C6TN36, Glyceraldehyde-3-phosphate dehydrogenase, Glycine max

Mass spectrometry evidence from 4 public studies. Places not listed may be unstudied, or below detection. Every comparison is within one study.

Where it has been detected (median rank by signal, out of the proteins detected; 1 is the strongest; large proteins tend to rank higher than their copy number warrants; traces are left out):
* seed [rank 82 of 3500 (1 study)]
* alternative protein food [rank 140 of 4300 (1 study)]
* soy milk [rank 86 of 160 (1 study)]
* leaf [rank 1600 of 7200 (1 study)]